Title: Pseudomonas aeruginosa Probable haloacid dehalogenase (PA14_53790)

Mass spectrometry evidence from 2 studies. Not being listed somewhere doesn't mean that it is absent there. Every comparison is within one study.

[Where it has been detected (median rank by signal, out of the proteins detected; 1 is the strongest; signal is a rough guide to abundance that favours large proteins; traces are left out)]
• cultured cells; no. 1700 of 4400 (1 study)

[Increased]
• 6 h vs 1 h of growth — Pseudomonas aeruginosa PA14 liquid cultures — 1.7x (n=4)
• 10 h vs 1 h of growth — Pseudomonas aeruginosa PA14 liquid cultures — 2.8x (n=4)

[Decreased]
• nutrient-replete growth vs 48 h nitrogen starvation — Pseudomonas aeruginosa UCBPP-PA14 cells in MOPS minimal medium — 8.3x (n=4)
• 3 h vs 1 h of growth — Pseudomonas aeruginosa PA14 liquid cultures — 2x (n=4)